## Zinc finger protein, putative (PF3D7_0906600) in Plasmodium falciparum

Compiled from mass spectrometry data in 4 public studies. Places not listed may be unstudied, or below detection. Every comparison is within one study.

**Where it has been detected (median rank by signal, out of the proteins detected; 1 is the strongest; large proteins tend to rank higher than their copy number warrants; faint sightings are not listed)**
asexual blood stage (Plasmodium falciparum with Homo sapiens) [rank 770 of 5900 (1 study)]
cultured cells [rank 860 of 3500 (1 study)]
gametocytes [rank 2100 of 4300 (1 study)]

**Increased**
GD1 knockout vs wild type, day 3 — Plasmodium falciparum gametocytes in cultured human red blood cells — 1.7× (n=5)

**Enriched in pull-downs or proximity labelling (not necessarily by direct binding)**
PhIL1-BirA-GFP with biotin vs wild-type 3D7 with biotin — streptavidin pull-downs from Plasmodium falciparum PfPhIL1-BirA-GFP blood-stage parasites vs streptavidin pull-downs from Plasmodium falciparum 3D7 blood-stage parasites — 5.7× (n=2)